Family with sequence similarity 151 member B (FAM151B) in Sus scrofa

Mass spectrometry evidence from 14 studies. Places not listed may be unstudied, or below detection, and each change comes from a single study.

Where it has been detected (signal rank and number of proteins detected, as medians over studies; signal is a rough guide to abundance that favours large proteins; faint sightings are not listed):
- liver [#1900 of 5600 (1 study)]
- artery [#1300 of 2100 (1 study)]
- cecum [#1800 of 3500 (1 study)]
- pancreatic ductal organoids [#3000 of 8300 (1 study)]
- right atrium [#2500 of 5200 (1 study)]
- longissimus dorsi muscle [#2500 of 5100 (1 study)]
- pancreas [#2900 of 6500 (2 studies, 2400 to 3500)]
- left ventricle [#2600 of 5000 (1 study)]
- heart left ventricle [#2300 of 3500 (1 study)]
- right ventricle [#2800 of 5000 (1 study)]
- lung [#2600 of 4200 (2 studies, 1600 to 3500)]
- left atrium [#2900 of 5200 (1 study)]
- endometrium [#3000 of 5100 (1 study)]
- lung [#3100 of 4600 (1 study)]

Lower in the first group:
- skeletal muscle (tibialis cranialis) of 3.5-month-old pigs; Duchenne muscular dystrophy model (DMD exon 52 deletion) vs wild type: 1.8x (n=3)